**twk-18 (TWiK family of potassium channels protein 18), Caenorhabditis elegans [Q18120]**

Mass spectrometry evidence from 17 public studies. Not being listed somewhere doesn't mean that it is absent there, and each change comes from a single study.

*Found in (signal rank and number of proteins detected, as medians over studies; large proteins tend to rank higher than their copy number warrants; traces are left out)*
- dauer larva | rank 600 of 3100 (1 study)
- L4 larva | rank 1800 of 6000 (1 study)
- gravid adult | rank 1400 of 3400 (1 study)
- young adult | rank 1800 of 5200 (2 studies, 1700 to 1900)
- whole animal | rank 2000 of 5500 (2 studies, 1800 to 2200)
- whole body | rank 2300 of 5200 (6 studies, 1500 to 2900)
- whole organism | rank 2100 of 3800 (5 studies, 1600 to 2200)

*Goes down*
- daf-2(e1370) vs wild type, both at day 15 of adulthood [whole adult C. elegans worms]: 3.1-fold (n=4)